## LDAH – Lipid droplet-associated hydrolase in Gallus gallus

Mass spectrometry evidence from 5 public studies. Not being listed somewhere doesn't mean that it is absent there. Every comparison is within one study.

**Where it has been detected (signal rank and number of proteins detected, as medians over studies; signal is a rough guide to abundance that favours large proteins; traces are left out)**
  liver — no. 2000 of 5300 (1 study)
  DT40 cells — no. 2500 of 4100 (1 study)
  brain — no. 3200 of 6300 (1 study)
  chondrogenic micromass culture — no. 4100 of 5900 (1 study)

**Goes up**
  day 15 vs day 1 of chondrogenic culture, in chondrogenic micromass cultures from chicken embryonic limb bud chondroprogenitor cells: 1.7× (n=3)

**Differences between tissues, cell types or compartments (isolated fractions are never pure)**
  migrasomes (collagen) vs cell body, in Gallus gallus embryo cells: 1.7× higher (n=3)